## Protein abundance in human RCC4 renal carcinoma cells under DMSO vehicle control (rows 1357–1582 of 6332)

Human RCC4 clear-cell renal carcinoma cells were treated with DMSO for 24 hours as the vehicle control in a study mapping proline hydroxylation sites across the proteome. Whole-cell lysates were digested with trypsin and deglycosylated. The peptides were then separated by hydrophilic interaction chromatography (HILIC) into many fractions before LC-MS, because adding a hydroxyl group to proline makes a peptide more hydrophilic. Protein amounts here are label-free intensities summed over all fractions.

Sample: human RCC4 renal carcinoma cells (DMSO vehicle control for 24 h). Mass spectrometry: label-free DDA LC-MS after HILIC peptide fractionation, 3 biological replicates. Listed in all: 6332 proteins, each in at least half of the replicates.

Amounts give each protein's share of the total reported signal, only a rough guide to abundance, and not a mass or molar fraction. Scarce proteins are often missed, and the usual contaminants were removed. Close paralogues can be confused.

1357. GLG1 – Golgi apparatus protein 1 [Q92896] — 0.012%
1358. GTF2I – General transcription factor II-I [P78347] — 0.012%
1359. LSM14A – Protein LSM14 homolog A [Q8ND56] — 0.012%
1360. ATP6V1A – V-type proton ATPase catalytic subunit A [P38606] — 0.012%
1361. NUP93 – Nuclear pore complex protein Nup93 [Q8N1F7] — 0.012%
1362. MESD – LRP chaperone MESD [Q14696] — 0.012%
1363. USP9X – Ubiquitin carboxyl-terminal hydrolase 9X [Q93008] — 0.012%
1364. LARP1 – La-related protein 1 [Q6PKG0] — 0.012%
1365. LACTB2 – Endoribonuclease LACTB2 [Q53H82] — 0.012%
1366. ACAD9 – Complex I assembly factor ACAD9, mitochondrial [Q9H845] — 0.012%
1367. VCAN – Versican core protein [P13611] — 0.012%
1368. GRHPR – Glyoxylate reductase/hydroxypyruvate reductase [Q9UBQ7] — 0.012%
1369. STK26 – Serine/threonine-protein kinase 26 [Q9P289] — 0.012%
1370. BAG3 – BAG family molecular chaperone regulator 3 [O95817] — 0.012%
1371. PARVA – Alpha-parvin [Q9NVD7] — 0.012%
1372. ATXN10 – Ataxin-10 [Q9UBB4] — 0.012%
1373. CD151 – CD151 antigen [P48509] — 0.012%
1374. TRIP10 – Cdc42-interacting protein 4 [Q15642] — 0.012%
1375. AMPD2 – AMP deaminase 2 [Q01433] — 0.012%
1376. PLCB4 – 1-phosphatidylinositol 4,5-bisphosphate phosphodiesterase beta-4 [Q15147] — 0.012%
1377. LIN7C – Protein lin-7 homolog C [Q9NUP9] — 0.012%
1378. ELOVL1 – Very long chain fatty acid elongase 1 [Q9BW60] — 0.012%
1379. AP2A1 – AP-2 complex subunit alpha-1 [O95782] — 0.012%
1380. IST1 – IST1 homolog [P53990] — 0.012%
1381. SARNP – SAP domain-containing ribonucleoprotein [P82979] — 0.012%
1382. MYBBP1A – Myb-binding protein 1A [Q9BQG0] — 0.012%
1383. NOLC1 – Nucleolar and coiled-body phosphoprotein 1 [Q14978] — 0.012%
1384. GIPC1 – PDZ domain-containing protein GIPC1 [O14908] — 0.012%
1385. UBE2D3 – Ubiquitin-conjugating enzyme E2 D3 [P61077] — 0.012%, detected in 2 of 3
1386. RPL37 – Large ribosomal subunit protein eL37 [P61927] — 0.012%
1387. PYCR1 – Pyrroline-5-carboxylate reductase 1, mitochondrial [P32322] — 0.012%
1388. RECQL – ATP-dependent DNA helicase Q1 [P46063] — 0.012%
1389. CYFIP1 – Cytoplasmic FMR1-interacting protein 1 [Q7L576] — 0.012%
1390. PPP1R2/PPP1R2B – Protein phosphatase inhibitor 2 [P41236] — 0.012%
1391. EDF1 – Endothelial differentiation-related factor 1 [O60869] — 0.012%
1392. CPS1 – Carbamoyl-phosphate synthase [ammonia], mitochondrial [P31327] — 0.012%, detected in 2 of 3
1393. DUT – Deoxyuridine 5'-triphosphate nucleotidohydrolase, mitochondrial [P33316] — 0.012%
1394. CKAP5 – Cytoskeleton-associated protein 5 [Q14008] — 0.012%
1395. CTPS1 – CTP synthase 1 [P17812] — 0.012%
1396. NAA50 – N-alpha-acetyltransferase 50 [Q9GZZ1] — 0.012%
1397. MTHFD1L – Monofunctional C1-tetrahydrofolate synthase, mitochondrial [Q6UB35] — 0.012%
1398. IARS2 – Isoleucine--tRNA ligase, mitochondrial [Q9NSE4] — 0.011%
1399. CNNM3 – Metal transporter CNNM3 [Q8NE01] — 0.011%
1400. RAB29 – Ras-related protein Rab-7L1 [O14966] — 0.011%, detected in 2 of 3
1401. NUDT21 – Cleavage and polyadenylation specificity factor subunit 5 [O43809] — 0.011%
1402. NEXN – Nexilin [Q0ZGT2] — 0.011%
1403. STOML2 – Stomatin-like protein 2, mitochondrial [Q9UJZ1] — 0.011%
1404. NPTN – Neuroplastin [Q9Y639] — 0.011%, detected in 2 of 3
1405. CFL2 – Cofilin-2 [Q9Y281] — 0.011%
1406. CLTB – Clathrin light chain B [P09497] — 0.011%
1407. PPAN – Suppressor of SWI4 1 homolog [Q9NQ55] — 0.011%
1408. CAV2 – Caveolin-2 [P51636] — 0.011%
1409. APOL2 – Apolipoprotein L2 [Q9BQE5] — 0.011%
1410. SSRP1 – FACT complex subunit SSRP1 [Q08945] — 0.011%
1411. SH2D4A – SH2 domain-containing protein 4A [Q9H788] — 0.011%
1412. SF3B6 – Splicing factor 3B subunit 6 [Q9Y3B4] — 0.011%
1413. VBP1 – Prefoldin subunit 3 [P61758] — 0.011%
1414. PNN – Pinin [Q9H307] — 0.011%
1415. POFUT1 – GDP-fucose protein O-fucosyltransferase 1 [Q9H488] — 0.011%
1416. NAPA – Alpha-soluble NSF attachment protein [P54920] — 0.011%
1417. DPM1 – Dolichol-phosphate mannosyltransferase subunit 1 [O60762] — 0.011%
1418. AGPS – Alkyldihydroxyacetonephosphate synthase, peroxisomal [O00116] — 0.011%
1419. BZW2 – eIF5-mimic protein 1 [Q9Y6E2] — 0.011%
1420. NLN – Neurolysin, mitochondrial [Q9BYT8] — 0.011%
1421. NAA15 – N-alpha-acetyltransferase 15, NatA auxiliary subunit [Q9BXJ9] — 0.011%
1422. SH3PXD2B – SH3 and PX domain-containing protein 2B [A1X283] — 0.011%
1423. MICALL1 – MICAL-like protein 1 [Q8N3F8] — 0.011%
1424. MTX2 – Metaxin-2 [O75431] — 0.011%
1425. OGDH – 2-oxoglutarate dehydrogenase complex component E1 [Q02218] — 0.011%
1426. PBDC1 – Protein PBDC1 [Q9BVG4] — 0.011%
1427. TIMM13 – Mitochondrial import inner membrane translocase subunit Tim13 [Q9Y5L4] — 0.011%
1428. CNP – 2',3'-cyclic-nucleotide 3'-phosphodiesterase [P09543] — 0.011%
1429. TRIP6 – Thyroid receptor-interacting protein 6 [Q15654] — 0.011%
1430. SYPL1 – Synaptophysin-like protein 1 [Q16563] — 0.011%
1431. MRPS23 – Small ribosomal subunit protein mS23 [Q9Y3D9] — 0.011%
1432. METAP1 – Methionine aminopeptidase 1 [P53582] — 0.011%
1433. HLA-B – HLA class I histocompatibility antigen, B alpha chain [P01889] — 0.011%
1434. CHCHD2 – Coiled-coil-helix-coiled-coil-helix domain-containing protein 2 [Q9Y6H1] — 0.011%, detected in 2 of 3
1435. RANBP2 – E3 SUMO-protein ligase RanBP2 [P49792] — 0.011%
1436. ARFIP2 – Arfaptin-2 [P53365] — 0.011%
1437. CTHRC1 – Collagen triple helix repeat-containing protein 1 [Q96CG8] — 0.011%
1438. DERA – Deoxyribose-phosphate aldolase [Q9Y315] — 0.011%
1439. ACOT13 – Acyl-coenzyme A thioesterase 13 [Q9NPJ3] — 0.011%
1440. PITPNB – Phosphatidylinositol transfer protein beta isoform [P48739] — 0.011%
1441. PPM1H – Protein phosphatase 1H [Q9ULR3] — 0.011%
1442. CCPG1 – Cell cycle progression protein 1 [Q9ULG6] — 0.011%, detected in 2 of 3
1443. RRP12 – RRP12-like protein [Q5JTH9] — 0.011%
1444. HS1BP3 – HCLS1-binding protein 3 [Q53T59] — 0.011%
1445. MXRA7 – Matrix-remodeling-associated protein 7 [P84157] — 0.011%
1446. PSMD9 – 26S proteasome non-ATPase regulatory subunit 9 [O00233] — 0.011%
1447. ETFB – Electron transfer flavoprotein subunit beta [P38117] — 0.011%
1448. SH3GL1 – Endophilin-A2 [Q99961] — 0.011%
1449. EIF3J – Eukaryotic translation initiation factor 3 subunit J [O75822] — 0.011%
1450. TRAM1 – Translocating chain-associated membrane protein 1 [Q15629] — 0.011%
1451. SRPRA – Signal recognition particle receptor subunit alpha [P08240] — 0.011%
1452. LAP3 – Cytosol aminopeptidase [P28838] — 0.011%
1453. LRPAP1 – Alpha-2-macroglobulin receptor-associated protein [P30533] — 0.011%
1454. IMP4 – U3 small nucleolar ribonucleoprotein protein IMP4 [Q96G21] — 0.011%
1455. EIF4G2 – Eukaryotic translation initiation factor 4 gamma 2 [P78344] — 0.011%
1456. ATP5F1D – ATP synthase F(1) complex subunit delta, mitochondrial [P30049] — 0.011%
1457. NPC1 – NPC intracellular cholesterol transporter 1 [O15118] — 0.011%
1458. SLC12A4 – Solute carrier family 12 member 4 [Q9UP95] — 0.011%
1459. VPS4B – Vacuolar protein sorting-associated protein 4B [O75351] — 0.011%
1460. WFS1 – Wolframin [O76024] — 0.011%, detected in 2 of 3
1461. RAP2C – Ras-related protein Rap-2c [Q9Y3L5] — 0.011%
1462. NDUFS2 – NADH dehydrogenase [ubiquinone] iron-sulfur protein 2, mitochondrial [O75306] — 0.011%
1463. RNF213 – E3 ubiquitin-protein ligase RNF213 [Q63HN8] — 0.011%
1464. IMP3 – U3 small nucleolar ribonucleoprotein protein IMP3 [Q9NV31] — 0.011%
1465. POTEE – POTE ankyrin domain family member E [Q6S8J3] — 0.011%
1466. EIF5 – Eukaryotic translation initiation factor 5 [P55010] — 0.011%
1467. COL4A1 – Collagen alpha-1(IV) chain [P02462] — 0.011%
1468. ITPR2 – Inositol 1,4,5-trisphosphate-gated calcium channel ITPR2 [Q14571] — 0.011%
1469. GALE – UDP-glucose 4-epimerase [Q14376] — 0.011%
1470. GNS – N-acetylglucosamine-6-sulfatase [P15586] — 0.011%
1471. ABCE1 – ATP-binding cassette sub-family E member 1 [P61221] — 0.011%
1472. ATP5IF1 – ATPase inhibitor, mitochondrial [Q9UII2] — 0.011%
1473. REEP5 – Receptor expression-enhancing protein 5 [Q00765] — 0.011%
1474. PNPO – Pyridoxine-5'-phosphate oxidase [Q9NVS9] — 0.011%
1475. SIRPA – Tyrosine-protein phosphatase non-receptor type substrate 1 [P78324] — 0.011%
1476. PSME3 – Proteasome activator complex subunit 3 [P61289] — 0.011%
1477. APPL1 – DCC-interacting protein 13-alpha [Q9UKG1] — 0.011%
1478. RAB14 – Ras-related protein Rab-14 [P61106] — 0.011%
1479. SQOR – Sulfide:quinone oxidoreductase, mitochondrial [Q9Y6N5] — 0.011%
1480. MRPS26 – Small ribosomal subunit protein mS26 [Q9BYN8] — 0.011%
1481. AP1M1 – AP-1 complex subunit mu-1 [Q9BXS5] — 0.011%
1482. NSF – Vesicle-fusing ATPase [P46459] — 0.011%
1483. CD109 – CD109 antigen [Q6YHK3] — 0.011%
1484. MAP4K4 – Mitogen-activated protein kinase kinase kinase kinase 4 [O95819] — 0.011%
1485. PRPF6 – Pre-mRNA-processing factor 6 [O94906] — 0.011%
1486. ARFGAP3 – ADP-ribosylation factor GTPase-activating protein 3 [Q9NP61] — 0.011%
1487. SERPINE1 – Plasminogen activator inhibitor 1 [P05121] — 0.011%
1488. SNRPF – Small nuclear ribonucleoprotein F [P62306] — 0.011%
1489. CYB5A – Cytochrome b5 [P00167] — 0.011%
1490. SNRPB2 – U2 small nuclear ribonucleoprotein B'' [P08579] — 0.011%
1491. PSMD7 – 26S proteasome non-ATPase regulatory subunit 7 [P51665] — 0.011%
1492. MRPL12 – Large ribosomal subunit protein bL12m [P52815] — 0.011%
1493. RNASET2 – Ribonuclease T2 [O00584] — 0.011%
1494. SULT1C4 – Sulfotransferase 1C4 [O75897] — 0.011%
1495. NOC2L – Nucleolar complex protein 2 homolog [Q9Y3T9] — 0.011%
1496. AP3S1 – AP-3 complex subunit sigma-1 [Q92572] — 0.011%
1497. RBX1 – E3 ubiquitin-protein ligase RBX1 [P62877] — 0.011%
1498. RER1 – Protein RER1 [O15258] — 0.01%
1499. TIMM44 – Mitochondrial import inner membrane translocase subunit TIM44 [O43615] — 0.01%
1500. SPART – Spartin [Q8N0X7] — 0.01%
1501. MGLL – Monoglyceride lipase [Q99685] — 0.01%
1502. SPR – Sepiapterin reductase [P35270] — 0.01%
1503. HEBP1 – Heme-binding protein 1 [Q9NRV9] — 0.01%
1504. MCM2 – DNA replication licensing factor MCM2 [P49736] — 0.01%
1505. PCYOX1 – Prenylcysteine oxidase 1 [Q9UHG3] — 0.01%
1506. TNKS1BP1 – 182 kDa tankyrase-1-binding protein [Q9C0C2] — 0.01%
1507. TXLNA – Alpha-taxilin [P40222] — 0.01%
1508. DDX54 – ATP-dependent RNA helicase DDX54 [Q8TDD1] — 0.01%
1509. TTLL12 – Tubulin--tyrosine ligase-like protein 12 [Q14166] — 0.01%
1510. SAE1 – SUMO-activating enzyme subunit 1 [Q9UBE0] — 0.01%
1511. SDF4 – 45 kDa calcium-binding protein [Q9BRK5] — 0.01%
1512. BAX – Apoptosis regulator BAX [Q07812] — 0.01%
1513. CPOX – Oxygen-dependent coproporphyrinogen-III oxidase, mitochondrial [P36551] — 0.01%
1514. DRG1 – Developmentally-regulated GTP-binding protein 1 [Q9Y295] — 0.01%
1515. BUB3 – Mitotic checkpoint protein BUB3 [O43684] — 0.01%
1516. CERS2 – Ceramide synthase 2 [Q96G23] — 0.01%
1517. BECN1 – Beclin-1 [Q14457] — 0.01%
1518. PSMD8 – 26S proteasome non-ATPase regulatory subunit 8 [P48556] — 0.01%
1519. CHMP2A – Charged multivesicular body protein 2a [O43633] — 0.01%
1520. DCTD – Deoxycytidylate deaminase [P32321] — 0.01%
1521. CAP2 – Adenylyl cyclase-associated protein 2 [P40123] — 0.01%
1522. LNPEP – Leucyl-cystinyl aminopeptidase [Q9UIQ6] — 0.01%
1523. SLTM – SAFB-like transcription modulator [Q9NWH9] — 0.01%
1524. TPRN – Taperin [Q4KMQ1] — 0.01%, detected in 2 of 3
1525. GOT1 – Aspartate aminotransferase, cytoplasmic [P17174] — 0.01%
1526. ABCB11 – Bile salt export pump [O95342] — 0.01%, detected in 2 of 3
1527. BIRC2 – Baculoviral IAP repeat-containing protein 2 [Q13490] — 0.01%
1528. ENAH – Protein enabled homolog [Q8N8S7] — 0.01%
1529. U2SURP – U2 snRNP-associated SURP motif-containing protein [O15042] — 0.01%
1530. ATP1B3 – Sodium/potassium-transporting ATPase subunit beta-3 [P54709] — 0.01%
1531. SNTB2 – Beta-2-syntrophin [Q13425] — 0.01%
1532. MED1 – Mediator of RNA polymerase II transcription subunit 1 [Q15648] — 0.01%
1533. GORASP2 – Golgi reassembly-stacking protein 2 [Q9H8Y8] — 0.01%
1534. CPSF2 – Cleavage and polyadenylation specificity factor subunit 2 [Q9P2I0] — 0.01%
1535. ANP32E – Acidic leucine-rich nuclear phosphoprotein 32 family member E [Q9BTT0] — 0.01%
1536. TMED2 – Transmembrane emp24 domain-containing protein 2 [Q15363] — 0.01%
1537. RAB35 – Ras-related protein Rab-35 [Q15286] — 0.01%
1538. MMGT1 – ER membrane protein complex subunit 5 [Q8N4V1] — 0.01%, detected in 2 of 3
1539. KCTD12 – BTB/POZ domain-containing protein KCTD12 [Q96CX2] — 0.01%
1540. SMARCC2 – SWI/SNF complex subunit SMARCC2 [Q8TAQ2] — 0.01%
1541. AMOT – Angiomotin [Q4VCS5] — 0.01%, detected in 2 of 3
1542. HDGFL3 – Hepatoma-derived growth factor-related protein 3 [Q9Y3E1] — 0.01%
1543. MYO6 – Unconventional myosin-VI [Q9UM54] — 0.01%
1544. ASNS – Asparagine synthetase [glutamine-hydrolyzing] [P08243] — 0.01%
1545. CTNNA2 – Catenin alpha-2 [P26232] — 0.01%
1546. HGS – Hepatocyte growth factor-regulated tyrosine kinase substrate [O14964] — 0.01%
1547. SRSF9 – Serine/arginine-rich splicing factor 9 [Q13242] — 0.01%
1548. SEC23B – Protein transport protein Sec23B [Q15437] — 0.01%
1549. AP2M1 – AP-2 complex subunit mu [Q96CW1] — 0.01%
1550. YES1 – Tyrosine-protein kinase Yes [P07947] — 0.01%
1551. XPNPEP1 – Xaa-Pro aminopeptidase 1 [Q9NQW7] — 0.01%
1552. HAT1 – Histone acetyltransferase type B catalytic subunit [O14929] — 0.01%
1553. MORF4L1 – Mortality factor 4-like protein 1 [Q9UBU8] — 0.01%, detected in 2 of 3
1554. TM9SF2 – Transmembrane 9 superfamily member 2 [Q99805] — 0.01%
1555. CWC22 – Pre-mRNA-splicing factor CWC22 homolog [Q9HCG8] — 0.01%
1556. DDX42 – ATP-dependent RNA helicase DDX42 [Q86XP3] — 0.01%
1557. SEC62 – Translocation protein SEC62 [Q99442] — 0.0099%
1558. RNPS1 – RNA-binding protein with serine-rich domain 1 [Q15287] — 0.0099%
1559. NAT10 – RNA cytidine acetyltransferase [Q9H0A0] — 0.0099%
1560. BID – BH3-interacting domain death agonist [P55957] — 0.0099%
1561. TM9SF3 – Transmembrane 9 superfamily member 3 [Q9HD45] — 0.0099%
1562. ILK – Scaffold protein ILK [Q13418] — 0.0099%
1563. TUBA1C – Tubulin alpha-1C chain [Q9BQE3] — 0.0099%
1564. XAB2 – Pre-mRNA-splicing factor SYF1 [Q9HCS7] — 0.0099%
1565. APOBEC3C – DNA dC->dU-editing enzyme APOBEC-3C [Q9NRW3] — 0.0099%
1566. UPP1 – Uridine phosphorylase 1 [Q16831] — 0.0099%
1567. ACOT9 – Acyl-coenzyme A thioesterase 9, mitochondrial [Q9Y305] — 0.0099%
1568. UAP1 – UDP-N-acetylhexosamine pyrophosphorylase [Q16222] — 0.0098%
1569. VPS4A – Vacuolar protein sorting-associated protein 4A [Q9UN37] — 0.0098%
1570. MTA2 – Metastasis-associated protein MTA2 [O94776] — 0.0098%
1571. UROD – Uroporphyrinogen decarboxylase [P06132] — 0.0098%
1572. STX12 – Syntaxin-12 [Q86Y82] — 0.0098%
1573. ATP2A2 – Sarcoplasmic/endoplasmic reticulum calcium ATPase 2 [P16615] — 0.0098%
1574. CD47 – Leukocyte surface antigen CD47 [Q08722] — 0.0098%
1575. ZNF207 – BUB3-interacting and GLEBS motif-containing protein ZNF207 [O43670] — 0.0098%
1576. SYNPO – Synaptopodin [Q8N3V7] — 0.0097%
1577. STXBP2 – Syntaxin-binding protein 2 [Q15833] — 0.0097%
1578. PVR – Poliovirus receptor [P15151] — 0.0097%
1579. GULP1 – PTB domain-containing engulfment adapter protein 1 [Q9UBP9] — 0.0097%
1580. LETM1 – Mitochondrial proton/calcium exchanger protein [O95202] — 0.0097%
1581. CLUH – Clustered mitochondria protein homolog [O75153] — 0.0097%
1582. TOMM70 – Mitochondrial import receptor subunit TOM70 [O94826] — 0.0097%